**msrP Protein-methionine-sulfoxide reductase catalytic subunit MsrP, Pseudomonas aeruginosa [Q9HVA4]**

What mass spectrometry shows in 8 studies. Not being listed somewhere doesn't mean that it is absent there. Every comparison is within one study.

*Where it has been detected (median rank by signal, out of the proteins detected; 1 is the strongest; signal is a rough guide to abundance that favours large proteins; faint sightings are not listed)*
- pellicle biofilm — #1200 of 1800 (1 study)
- cultured cells — #2300 of 3800 (5 studies, 1400 to 2500)
- cultured cells (Pseudomonas aeruginosa with Pseudomonas phage WCHPA-P1) — #2400 of 3400 (1 study)

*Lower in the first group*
- oxaborole-resistant mutant 5 vs wild type — Pseudomonas aeruginosa cultured in LB medium to early stationary phase — 3.1-fold (n=4)
- oxaborole-resistant mutant 7 vs wild type — Pseudomonas aeruginosa cultured in LB medium to early stationary phase — 2.2-fold (n=4)
- oxaborole-resistant mutant 10 vs wild type — Pseudomonas aeruginosa cultured in LB medium to early stationary phase — 3.3-fold (n=4)
- 24 h carbon starvation (after nitrogen starvation) vs 48 h nitrogen starvation — Pseudomonas aeruginosa UCBPP-PA14 cells in MOPS minimal medium — 1.9-fold (n=4)